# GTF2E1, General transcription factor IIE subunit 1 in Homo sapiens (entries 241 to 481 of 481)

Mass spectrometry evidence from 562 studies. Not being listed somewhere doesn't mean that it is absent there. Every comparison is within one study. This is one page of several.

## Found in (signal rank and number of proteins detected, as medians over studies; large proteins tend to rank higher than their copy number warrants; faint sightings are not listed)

Huh7 cells (Homo sapiens with SARS coronavirus); rank 3500 of 6500 (1 study)
Huh7 xenograft tumor (Homo sapiens with Mus musculus); rank 2900 of 4400 (1 study)
jejunal enteroids; rank 3600 of 6700 (1 study)
MFM223 and MDA-MB-231 cells; rank 3700 of 6900 (1 study)
Huh7 cells (Homo sapiens with MERS coronavirus); rank 3700 of 6900 (1 study)
HT-29 cells; rank 4000 of 8300 (4 studies, 3200 to 5400)
NCI-H2030 cells; rank 3300 of 5600 (2 studies, 2800 to 3800)
HEK293A cells; rank 2900 of 4400 (1 study)
SW620 cells; rank 3700 of 6800 (3 studies, 2800 to 4700)
RCC4 cells; rank 3500 of 6300 (1 study)
EA.hy926 cells; rank 4000 of 7900 (2 studies, 3900 to 4000)
RPMI-8226 cells; rank 3500 of 6200 (2 studies, 2800 to 4200)
HPNE cells; rank 3100 of 4900 (1 study)
H460 cells; rank 3100 of 4800 (2 studies, 2000 to 4200)
SD-1 cells; rank 3400 of 5700 (1 study)
SKM-1 cells; rank 3500 of 6000 (1 study)
cultured cancer cells; rank 4100 of 8300 (1 study)
kidney tubular epithelial cells; rank 4300 of 9200 (1 study)
brain microvascular endothelial cells; rank 3600 of 6500 (2 studies, 3100 to 4200)
LS180 cells; rank 4700 of 11000 (1 study)
leukemic stem/progenitor cells; rank 4000 of 7800 (1 study)
THP-1 macrophages; rank 3600 of 6300 (2 studies, 3400 to 3700)
HFFF2 cells; rank 3700 of 6700 (1 study)
H441 cells; rank 4000 of 7700 (2 studies, 3500 to 4500)
MM6 cells; rank 3500 of 5900 (1 study)
aortic endothelial cells; rank 4200 of 8600 (1 study)
medulloblastoma tumor; rank 4100 of 8300 (1 study)
umbilical vein endothelial cells; rank 3500 of 5900 (3 studies, 2900 to 4100)
THP-1 macrophages (Homo sapiens with Vaccinia virus); rank 3900 of 7200 (1 study)
KG-1a cells; rank 3600 of 6000 (1 study)
lung endothelial cells; rank 4200 of 8500 (1 study)
SUM159PT cells; rank 3700 of 6400 (2 studies, 3500 to 3900)
Ewing sarcoma cells; rank 3900 of 7300 (1 study)
HFF-1 cells; rank 3900 of 7200 (2 studies, 3700 to 4200)
kidney endothelial cells; rank 4300 of 8500 (1 study)
embryoid bodies; rank 3900 of 7200 (1 study)
GAMG cells; rank 3900 of 7000 (2 studies, 3800 to 3900)
A549-ACE2 cells (Homo sapiens with Severe acute respiratory syndrome coronavirus 2); rank 3500 of 5700 (3 studies, 2600 to 3800)
A673 cells; rank 3600 of 5900 (2 studies, 3100 to 4000)
pericytes (Homo sapiens with Severe acute respiratory syndrome coronavirus 2); rank 3800 of 6500 (1 study)
HFFF-TERT fibroblasts (Homo sapiens with Vaccinia virus); rank 3900 of 6900 (2 studies, 3100 to 4700)
HFFF-TERT fibroblasts; rank 3900 of 6900 (2 studies, 3000 to 4700)
blastocyst; rank 3600 of 5800 (1 study)
LX-2 cells; rank 4000 of 7300 (2 studies, 3400 to 4600)
HEK293 cells; rank 4000 of 7200 (21 studies, middle half 3200 to 4500)
HUVEC-CS cells; rank 3600 of 5900 (1 study)
naive T cells; rank 3500 of 5400 (1 study)
TEX cells; rank 3900 of 6800 (1 study)
SK-N-BE(2) cells; rank 3500 of 5600 (1 study)
cardiac endothelial cells; rank 4300 of 8400 (1 study)
iPSC-derived myoblasts; rank 3600 of 5700 (1 study)
peripheral blood leukemia cells; rank 3600 of 5600 (3 studies, 3400 to 3800)
Ewing sarcoma xenograft tumors (Homo sapiens with Mus musculus); rank 3500 of 5600 (1 study)
blood outgrowth endothelial cells; rank 4300 of 8300 (1 study)
BT40 cells; rank 3200 of 4600 (1 study)
SK-MEL-239 cells; rank 3300 of 4700 (1 study)
iPSC-derived cardiac cells; rank 4000 of 6800 (1 study)
SNU-C5 cells (Homo sapiens with Escherichia coli); rank 4600 of 9100 (1 study)
induced hepatocytes; rank 3700 of 5900 (1 study)
N/TERT keratinocytes; rank 3300 of 4700 (1 study)
DKFZ-BT40 cells; rank 3600 of 5600 (1 study)
telencephalic organoids; rank 3700 of 5900 (1 study)
JeKo-1 cells; rank 3600 of 5500 (1 study)
cholangiocytes; rank 4200 of 7500 (1 study)
SNU-C5 cells; rank 4300 of 8000 (1 study)
UT-7 cells; rank 3700 of 5900 (1 study)
PANC-1 cells; rank 4100 of 7200 (4 studies, 3300 to 4500)
Hep3B2.1-7 cells; rank 4000 of 6600 (1 study)
peripheral blood AML blasts; rank 3600 of 5500 (1 study)
pericytes (Homo sapiens with Human immunodeficiency virus 1 with Severe acute respiratory syndrome coronavirus 2); rank 3900 of 6500 (1 study)
ML-2 cells; rank 3700 of 5800 (1 study)
H1299 cells; rank 4200 of 7500 (2 studies, 3500 to 5000)
head and neck squamous cell carcinoma tumor; rank 4700 of 9200 (1 study)
bronchial epithelial cells (Homo sapiens with Severe acute respiratory syndrome-related coronavirus); rank 3600 of 5400 (1 study)
BT-474 cells; rank 3800 of 5800 (4 studies, 3200 to 3800)
choroid plexus organoids; rank 3900 of 6300 (1 study)
transplanted colon organoids; rank 4100 of 6700 (1 study)
gastric cancer cell lines; rank 4300 of 7500 (1 study)
lung; rank 4900 of 9800 (2 studies, 4500 to 5300)
bronchial epithelial cells; rank 3700 of 5500 (1 study)
A375R cells; rank 3700 of 5600 (1 study)
bronchial epithelial cells (Homo sapiens with Severe acute respiratory syndrome coronavirus 2); rank 3600 of 5400 (1 study)
low-grade serous ovarian carcinoma cell lines; rank 3700 of 5500 (1 study)
293T cells (Homo sapiens with Severe acute respiratory syndrome coronavirus 2); rank 4400 of 7600 (1 study)
KG-1 cells; rank 3900 of 6000 (1 study)
liver endothelial cells; rank 4600 of 8400 (1 study)
HEK293 Flp-In cells; rank 4600 of 8400 (1 study)
dermal fibroblasts; rank 4200 of 7200 (2 studies, 4000 to 4500)
exocrine pancreas; rank 4100 of 6700 (1 study)
Huh7 cells (Homo sapiens with Severe acute respiratory syndrome coronavirus 2); rank 4400 of 7600 (1 study)
OECM-1 cells; rank 4100 of 6700 (1 study)
memory T cells; rank 3800 of 5500 (1 study)
medulloblastoma; rank 4400 of 7700 (2 studies, 4100 to 4800)
KM12SM cells; rank 4200 of 6700 (1 study)
osteoblasts; rank 4300 of 7100 (1 study)
293T cells; rank 4400 of 7600 (1 study)
NCI-H292 cells; rank 3900 of 6000 (1 study)
placenta barrier model; rank 4300 of 7200 (1 study)
monocyte-derived macrophages; rank 3900 of 5800 (2 studies)
breast tumor; rank 4200 of 6700 (1 study)
SW1463 cells; rank 4800 of 8600 (1 study)
iPSC-derived astrocytes (Homo sapiens with JC polyomavirus); rank 4500 of 7600 (1 study)
MDA-MB-231-LM2 cells; rank 3900 of 5600 (1 study)
KM12C cells; rank 4300 of 6800 (1 study)
SNU-423 cells; rank 4300 of 6600 (1 study)
iPSC-derived microglia; rank 4300 of 6700 (2 studies, 3900 to 4700)
SW1990 cells; rank 4500 of 7000 (1 study)
pancreas; rank 4300 of 6400 (1 study)
SK-MEL-2 cells; rank 4400 of 6600 (1 study)
colon goblet cells; rank 4400 of 6800 (1 study)
iPSC-derived retinal pigment epithelium; rank 4700 of 7600 (1 study)
pericytes; rank 4400 of 6500 (1 study)
foreskin fibroblasts; rank 4600 of 7200 (1 study)
LM2 cells; rank 4700 of 7400 (1 study)
MCF10A cells; rank 4700 of 7400 (3 studies, 4600 to 4700)
OV231 cells; rank 4700 of 7200 (1 study)
QBI-293 cells; rank 4600 of 7000 (1 study)
iPSC-derived astrocytes; rank 4600 of 6900 (2 studies, 4400 to 4800)
lung tumor; rank 4600 of 6800 (2 studies, 4500 to 4600)
LPS141 cells; rank 4600 of 6600 (1 study)
VCaP cells; rank 4700 of 7100 (1 study)
CD34+ hematopoietic stem/progenitor cells; rank 4700 of 7000 (1 study)
ovarian tumor; rank 5100 of 8100 (2 studies, 4600 to 5700)
LS1034 cells; rank 5100 of 7900 (1 study)
induced neurons; rank 5000 of 7600 (3 studies, 1800 to 6400)
valve interstitial cells; rank 5100 of 7600 (1 study)
articular chondrocytes; rank 5000 of 7200 (1 study)
SK-MEL-28 cells; rank 6400 of 11000 (1 study)
BT-20 cells; rank 5500 of 8100 (1 study)
colorectal tumor; rank 6800 of 10000 (1 study)

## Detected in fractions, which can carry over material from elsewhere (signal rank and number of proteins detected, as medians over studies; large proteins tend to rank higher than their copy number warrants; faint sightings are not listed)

naive pluripotent stem cells, chromatin; rank 1000 of 5600 (1 study)
HEK293F cells, nucleus; rank 1400 of 5100 (1 study)

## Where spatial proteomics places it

nucleus; U2OS cells, NCI-H1568 cells, NCI-H1975 cells, NCI-H2009 cells, Flp-In 293 cells, CFBE41o- cells
cytosol (UniProt gives nucleus); SGBS adipocytes, SGBS preadipocytes, iNeurons

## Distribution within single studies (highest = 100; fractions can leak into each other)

CAL-51 cells 100, SUM149PT cells 78, HCC38 cells 77, MCF7 cells 71, down to BT-20 cells 56
induced pluripotent stem cells 100, RKO cells 67, HT-29 cells 47
embryonic stem cells 100, embryoid bodies 80, foreskin fibroblasts 56
SET-2 cells 100, SIG-M5 cells 82, HEL92.1.7 cells 76, U-937 cells 68, down to HL-60 cells 26
KYSE-270 cells 100, COR-L24 cells 82, SU.86.86 cells 53, TT cells 10
SK-N-AS cells 100, Jurkat cells 64, CAL-33 cells 51, HEK293T cells 42
Huh7 cells 100, Hep3B cells 82, PH5CH hepatocytes 73, HepG2 cells 66, down to HLF cells 33
AsPC-1 cells 100, PANC-1 cells 70, SW1990 cells 35, HPAC cells 29, down to Panc 10.05 cells 10
RKO cells 100, U2OS cells 93, LNCaP cells 73, K562 cells 58, down to GAMG cells 17
Huh7 cells 100, PH5CM-LTb1 cells 90, PH5CH-LTm cells 86, Hep3B cells 81, down to HLF cells 33
fractions of HEK293T cells: whole 100, microsomes 55, REEP5-positive ER membrane vesicles 33

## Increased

human 22Rv1 prostate cancer cells vs human RWPE-1 benign prostate epithelial cells | 22Rv1 prostate cancer cells vs benign RWPE-1 cells, both in MEM | 2× (n=3)
human A549 cells | NS1 G184R vs NS1 G184 virus (dsRNA-binding mutant, F103/M106 background) | 1.6× (n=6)
primary human brain astrocytes cultured from healthy cortical tissue | SARS-CoV-2 infection vs mock | 1.3× (n=3)
primary human brain astrocytes cultured from healthy cortical tissue | HIV-1 and SARS-CoV-2 co-infection vs mock | 1.4× (n=3)
surgically resected breast tissue from patients with triple-negative breast cancer | triple-negative breast tumor vs matched adjacent non-tumor tissue | 3.6× (n=9)
cultured human cells | FBL knockdown vs scrambled control, 96 h | 1.3× (n=3)
human HFF-1 foreskin fibroblasts | HCMV infection (72 h) vs mock, in wild-type cells | 1.5× (n=4)
human induced pluripotent stem cells 201B7 vs human dermal fibroblasts HDF1388 in culture | iPSC 201B7 vs parental dermal fibroblasts | 3.8× (n=3)
liver tissue from patients with hepatocellular carcinoma | hepatocellular carcinoma tumor vs adjacent non-tumor tissue | 2.5× (n=124)
human LNCaP prostate cancer cells vs human RWPE-1 benign prostate epithelial cells | LNCaP prostate cancer cells vs benign RWPE-1 cells, both in MEM | 3.7× (n=3)
human MCF7 breast cancer cells | STARD7 shRNA knockdown vs control shRNA | 1.7× (n=3)
human MDA-MB-231 triple-negative breast cancer cells | cisplatin-resistant vs cisplatin-sensitive | quantified only in cisplatin resistant (n=3)
monocyte-derived myeloid cells from healthy human blood donors | CAF-induced MDSC vs immature dendritic cells | quantified only in CAF-induced MDSC (n=3)
human PaTu-8902 pancreatic cancer cells | 5 uM brequinar (7 days) vs DMSO | 1.9× (n=3)
human induced pluripotent stem cell-derived retinal pigment epithelium monolayers | 48 h after enzymatic dissociation vs undissociated monolayer | 1.5× (n=3)
human SW620 colorectal adenocarcinoma cells vs human SW480 colorectal adenocarcinoma cells | SW620 vs SW480 cells | 1.4× (n=3)

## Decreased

human 1BR3-hTERT immortalized fibroblasts | 6 Gy irradiation (48 h) vs untreated, in PBRM1 knockout cells | 1.3× (n=2)
human A549 lung carcinoma cells | cisplatin vs dimethylformamide vehicle | 1.8× (n=5)
human cerebral organoids derived from stem cells | day 25 vs day 0 of differentiation | 1.3× (n=4)
human cerebral organoids derived from stem cells | day 43 vs day 0 of differentiation | 1.6× (n=4)
human cerebral organoids derived from stem cells | day 70 vs day 0 of differentiation | 1.9× (n=4)
human cerebral organoids derived from stem cells | day 120 vs day 0 of differentiation | 2.1× (n=4)
10-week cortical organoids differentiated from human induced pluripotent stem cells vs human induced pluripotent stem cells (UCLiOO017-A-1 line) | cortical organoids (IDMA medium) vs undifferentiated iPSCs | 3.6× (n=3)
10-week cortical organoids differentiated from human induced pluripotent stem cells vs human induced pluripotent stem cells (UCLiOO017-A-1 line) | cortical organoids (BrainPhys medium) vs undifferentiated iPSCs | 2× (n=3)
cultured human cancer cells carrying mutant p53 R273H | p62 knockdown vs control shRNA | 1.7× (n=2)
cultured human cancer cells carrying mutant p53 R273H | p53 and p62 double knockdown vs control shRNA | 1.7× (n=2)
human HMC3 microglial cells | narciclasine (24 h) vs DMSO | 1.7× (n=3)
human HMC3 microglial cells | Torin2 (24 h) vs DMSO | 2× (n=3)
human HT-1080 fibrosarcoma cells | miR-940 overexpression vs control pre-miR transfection | 1.9× (n=4)
induced hepatocytes differentiated from human iPSCs in culture vs human induced pluripotent stem cells | induced hepatocytes vs iPSCs, both control | 2× (n=5)
H9 human embryonic stem cells differentiating into induced neurons by NGN2 induction | day 8 vs day 0 of neuronal differentiation | 1.3× (n=2)
day-12 induced neurons derived from human H9 embryonic stem cells | ATG12 knockout vs wild type | 1.6× (n=3)
human iPSC-derived cells carrying doxycycline-inducible NGN2, cultured feeder-free | day 7 of neuronal induction vs undifferentiated iPSCs | 2.2× (n=3)
human iPSC-derived cells carrying doxycycline-inducible NGN2, cultured feeder-free | day 14 of neuronal induction vs undifferentiated iPSCs | 2.4× (n=3)
human iPSC-derived cardiomyocytes | day 60 vs day 5 of maturation, wild type | 2.8× (n=3)
human iPSC-derived cardiomyocytes | day 60 vs day 5 of maturation, cTnC D65A mutant | 3.2× (n=3)
human induced pluripotent stem cells differentiated into keratinocytes in culture | day 17 of differentiation vs day 0 | 1.6× (n=5)
human KOLF2.1J iPSCs differentiated into neurons in culture | day 7 of neuronal differentiation vs undifferentiated iPSCs | 2.4× (n=5)
human KOLF2.1J iPSCs differentiated into neurons in culture | day 10 of neuronal differentiation vs undifferentiated iPSCs | 3.7× (n=5)
human KOLF2.1J iPSCs differentiated into neurons in culture | day 14 of neuronal differentiation vs undifferentiated iPSCs | 4.7× (n=5)
human KOLF2.1J iPSCs differentiated into neurons in culture | day 21 of neuronal differentiation vs undifferentiated iPSCs | 5.4× (n=5)
human KOLF2.1J iPSCs differentiated into neurons in culture | day 28 of neuronal differentiation vs undifferentiated iPSCs | 5.7× (n=5)
human NGN3-inducible iPSC-derived neurons (NGN3m line) differentiated in culture | day 5 vs day 0 of doxycycline-induced NGN3 differentiation | 2.1× (n=3)
human NGN3-inducible iPSC-derived neurons (NGN3m line) differentiated in culture | day 5 vs day 3 of doxycycline-induced NGN3 differentiation | 1.9× (n=3)
human Ff-I01 iPSCs differentiated into hepatocyte-like cells in 2D culture | day 7 of differentiation vs day 0 iPSCs | 1.4× (n=3)
human Ff-I01 iPSCs differentiated into hepatocyte-like cells in 2D culture | day 9 of differentiation vs day 0 iPSCs | 1.7× (n=3)
human Ff-I01 iPSCs differentiated into hepatocyte-like cells in 2D culture | day 11 of differentiation vs day 0 iPSCs | 2× (n=3)
human Ff-I01 iPSCs differentiated into hepatocyte-like cells in 2D culture | day 13 of differentiation vs day 0 iPSCs | 2.5× (n=3); this study has 2 more such comparisons
human jejunal enteroids derived from adult stem cells | apical-out suspension culture vs Matrigel culture, both in differentiation medium for 6 days | 2.5× (n=4)
NP-40-soluble proteins of human K562 cells | heat shock (0 h recovery) vs mock shock | 1.3× (n=3)
NP-40-soluble proteins of human K562 cells | heat shock (2 h recovery) vs mock shock | 1.3× (n=3)
human K562 chronic myeloid leukemia cells and their imatinib-resistant derivative ImR | imatinib-resistant ImR vs parental K562, both drug-free | 1.3× (n=4)
immortalized human KM155C25 skeletal muscle satellite cells | differentiation day 4 (96 h) vs proliferating myoblasts (day -1) | 1.5× (n=3)
human LNCaP prostate cancer cells grown as 3D organoids in matrix | apalutamide-resistant vs parental | 1.6× (n=4)
human LUHMES cells differentiated towards neurons in culture | day 15 of differentiation vs day 0, wild type | 1.8× (n=3)
human MCF7 breast cancer cells | long-term estrogen deprivation vs parental regular medium | 1.6× (n=3)
human MDA-MB-231 breast cancer cells | palbociclib (7 days) vs DMSO, in serum-containing medium | 1.6× (n=2)
human MDA-MB-231 breast cancer cells | palbociclib (7 days) vs DMSO, serum-free medium for the last 24 h | 1.4× (n=3)
human MDA-MB-231BR breast cancer cells | Plasmax vs DMEM culture medium | quantified only in DMEM (n=3)
primary human myotubes differentiated in culture from skeletal muscle myoblasts in serum-free medium | day 10 vs day 1 of differentiation, without IGF1 | 1.9× (n=4)
human RC-K8 lymphoma cell clones | ZNF217 knockout vs wild type | 1.4× (n=4)
human ReNcell neural stem cells differentiated into neurons | day 3 vs day 0 of neuronal induction, 2D culture | 1.8× (n=2)
human ReNcell neural stem cells differentiated into neurons | day 8 vs day 0 of neuronal induction, 2D culture | 2.4× (n=2)
human ReNcell neural stem cells differentiated into neurons | day 18 vs day 0 of neuronal induction, 2D culture | 2.5× (n=2)
human ReNcell neural stem cells differentiated into neurons | day 3 vs day 0 of neuronal induction, 3D culture | 1.9× (n=2); this study has 2 more such comparisons
in vitro differentiated human SGBS adipocytes | 10 µM TBBPA vs DMSO (8 days) | 1.7× (n=4)
human pluripotent stem cells differentiating into cerebral organoids | 4 days vs 0 min of differentiation | 1.3× (n=4)
human pluripotent stem cells differentiating into cerebral organoids | 8 days vs 0 min of differentiation | 1.3× (n=4)
human SUM159 breast cancer cells | MZ1-resistant vs parental | 2.4× (n=4)
human THP-1 cells | Semliki Forest virus infection vs mock | 2.9× (n=4)
human U937 promonocytic cells | DON plus prostratin vs untreated | 1.4× (n=3)

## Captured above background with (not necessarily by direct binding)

streptavidin pull-downs of biotinylated proteins from human A549 cells expressing BRD9-TurboID vs streptavidin pull-downs of biotinylated proteins from human A549 cells expressing mCherry-TurboID | BRD9-TurboID vs mCherry-TurboID control | 2.4× (n=3)
chromatin immunoprecipitates from doxycycline-induced human H9-TCF7L1 embryonic stem cells | anti-FLAG (FLAG-TCF7L1) pull-down vs IgG control | quantified only in FLAG-TCF7L1 (n=3)
streptavidin pull-downs from human HEK293 cells | EHMT2-BirA*Flag pull-down vs BirA*Flag alone | 6.9× (n=3)
streptavidin pull-downs from human HEK293 cells | tLT330-BirA*Flag pull-down vs BirA*Flag alone | 4.9× (n=3)
anti-FLAG pull-downs from human HEK293T cells | Flag-YTHDC1 pull-down vs empty vector pull-down | quantified only in YTHDC1 WT (n=3)
RNA-binding protein pull-downs from human Jurkat T cells co-incubated with EVs from RBE cells | EV RNA-tagged pull-down vs control, 5 h co-incubation | 5.4× (n=3)
streptavidin pull-downs of biotinylated proteins from human MRC-5/hTERT lung fibroblasts expressing TurboID fusions | IRF9-TurboID vs TurboID-GFP, both with IFN-α2 for 20 min | quantified only in IRF9 20 min (n=3)
streptavidin pull-downs of biotinylated proteins from human MRC-5/hTERT lung fibroblasts expressing TurboID fusions | IRF9-TurboID vs TurboID-GFP, both with IFN-α2 for 120 min | quantified only in IRF9 120 min (n=3)
RIME pull-downs from human OCI-Ly7 lymphoma cells | anti-PCGF6 pull-down vs rabbit IgG, DMSO-treated cells | quantified only in PCGF6 DMSO (n=4)
StcE E447D mucin pull-downs from human OVCAR-3 ovarian cancer cell lysate vs human OVCAR-3 ovarian cancer cell lysate | StcE E447D pull-down vs unenriched lysate | 12× (n=3)
BioID proximity-labelled proteins from human T-REx HEK293 cells | NS5 BioID vs negative control | 6.2× (n=4)
streptavidin pull-downs from human U2OS cell lines stably expressing TurboID constructs | TurboID-PML wild type vs TurboID alone | 3× (n=3)
streptavidin pull-downs from human U2OS cell lines stably expressing TurboID constructs | TurboID-PML 3MAS mutant vs TurboID alone | 3.5× (n=3)
anti-HA pull-downs of the chromatin fraction from human U2OS SPT6-AID cells | HA-RPB3 pull-down vs untagged control pull-down | quantified only in HA-RPB3 control (n=3)
streptavidin pull-downs from human U2OS Flp-In T-REx cells expressing TurboID fusions, induced with tetracycline for 24 h | TurboID-TAp53β pull-down vs TurboID alone | 7.4× (n=3)
streptavidin pull-downs from human U2OS Flp-In T-REx cells expressing TurboID fusions, induced with tetracycline for 24 h | TurboID-Δ133p53α pull-down vs TurboID alone | 3.8× (n=3)
streptavidin pull-downs from human U2OS Flp-In T-REx cells expressing TurboID fusions, induced with tetracycline for 24 h | TurboID-Δ40p53α pull-down vs TurboID alone | 11× (n=3)

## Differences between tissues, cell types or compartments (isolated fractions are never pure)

Homo sapiens | fibroblasts vs iPSCs | 1.4× lower (n=3)
Homo sapiens | foreskin fibroblasts vs H9 embryonic stem cells | 1.8× lower (n=3)
Homo sapiens | foreskin fibroblasts vs HS980 embryonic stem cells | 1.4× lower (n=3)
Homo sapiens HEK293F cells | nuclear fraction vs cytoplasmic fraction | 1.7× higher (n=4)
human HEK293T cells expressing cleavable epitope-tagged REEP5 | microsomes vs cell lysate | 1.8× lower (n=3)
Homo sapiens | HT-29 cells vs iPSCs | 2.1× lower (n=3)
Homo sapiens | RKO cells vs iPSCs | 1.5× lower (n=3)

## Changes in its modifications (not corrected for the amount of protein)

S268 phosphorylation (P29083): human retinal pigment epithelial cells | okadaic acid vs untreated | 2.6× higher (n=3)